== Phosphopentomutase (drm) in Bacillus subtilis ==

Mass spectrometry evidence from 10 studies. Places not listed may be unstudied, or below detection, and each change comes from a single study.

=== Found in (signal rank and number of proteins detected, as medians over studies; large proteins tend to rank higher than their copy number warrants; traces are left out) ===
- spores and germinating cells; no. 86 of 1500 (1 study)
- spores; no. 190 of 1300 (1 study)
- cultured cells; no. 250 of 1700 (6 studies, 160 to 440)
- pellicle biofilm; no. 580 of 2500 (1 study)

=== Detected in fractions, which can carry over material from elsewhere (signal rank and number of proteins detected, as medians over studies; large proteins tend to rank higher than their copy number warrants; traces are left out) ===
- cultured cells, soluble fraction; no. 260 of 1700 (1 study)
- cultured cells, cytosol; no. 200 of 800 (1 study)

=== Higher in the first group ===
- 3% ethanol (60 min) vs untreated — Bacillus subtilis PY79 wild-type cells — 2.8× (n=3)
- 3% ethanol (60 min) vs untreated, in stressosome deletion strain — Bacillus subtilis PY79 cells with clean deletion of rsbRA-rsbS and all other stressosome components — 3× (n=3)
- 3% ethanol (60 min) vs untreated, in rsbRA/rsbS stop-codon strain — Bacillus subtilis PY79 cells with stop codons in rsbRA and rsbS and deletion of other stressosome components — 2.1× (n=3)
- 30 min at 54 °C vs before heat shock, ymcA deletion — Bacillus subtilis cultures grown in LB medium at 37 °C — 2.3× (n=3)
- 60 min at 54 °C vs before heat shock, ymcA deletion — Bacillus subtilis cultures grown in LB medium at 37 °C — 2.6× (n=3)
- ymcA deletion vs wild type, 60 min after shift to 54 °C — Bacillus subtilis cultures grown in LB medium at 37 °C — 2.1× (n=3)
- transition phase vs late exponential phase, ymcA deletion — Bacillus subtilis 168 cells grown in LB — 1.7× (n=4)
- transition phase vs late exponential phase, (p)ppGpp0 mutant — Bacillus subtilis 168 cells grown in LB — 1.6× (n=4)
- transition phase vs late exponential phase, (p)ppGpp0 ymcA double mutant — Bacillus subtilis 168 cells grown in LB — 1.8× (n=4)
- ymcA deletion vs wild type, late exponential phase — Bacillus subtilis 168 cells grown in LB — 1.5× (n=4)
- 20 h vs 8 h of biofilm growth — pellicle biofilm of Bacillus subtilis NCIB 3610 — 2.3× (n=3)
- 32 h vs 8 h of biofilm growth — pellicle biofilm of Bacillus subtilis NCIB 3610 — 2.6× (n=3)